**Coatomer subunit beta (COPB1) in Equus caballus**

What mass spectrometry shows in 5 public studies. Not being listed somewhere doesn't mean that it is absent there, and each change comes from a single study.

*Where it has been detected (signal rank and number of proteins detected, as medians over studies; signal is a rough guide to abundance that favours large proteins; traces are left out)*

myofibroblasts	rank 230 of 3200 (1 study)
right atrium	rank 1200 of 4800 (1 study)
articular cartilage	rank 960 of 3000 (1 study)
left ventricle	rank 1200 of 4500 (1 study)
endometrium	rank 900 of 2000 (1 study)
right ventricle	rank 1400 of 4600 (1 study)
deep digital flexor tendon	rank 1300 of 3900 (1 study)
left atrium	rank 1500 of 4500 (1 study)
superficial digital flexor tendon	rank 1500 of 4600 (1 study)
common digital extensor tendon	rank 1500 of 3800 (1 study)